SH2 domain containing 5 (Sh2d5), Rattus norvegicus

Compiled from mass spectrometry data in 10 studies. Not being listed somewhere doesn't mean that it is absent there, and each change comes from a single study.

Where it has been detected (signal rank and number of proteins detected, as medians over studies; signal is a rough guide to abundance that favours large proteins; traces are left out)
- nucleus accumbens — no. 2600 of 5900 (2 studies, 2400 to 2900)
- hippocampus — no. 3400 of 6800 (4 studies, 2800 to 4100)
- spinal cord — no. 4200 of 6900 (2 studies, 3800 to 4600)
- frontal cortex — no. 4300 of 6700 (1 study)

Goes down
- thapsigargin 200 nM (16 h) vs untreated, in rat INS-1E insulinoma cells: 1.5x (n=2)
- thapsigargin 200 nM (24 h) vs untreated, in rat INS-1E insulinoma cells: 1.4x (n=2)
- palmitate 0.4 mM (24 h) vs untreated, in rat INS-1E insulinoma cells: 1.8x (n=2)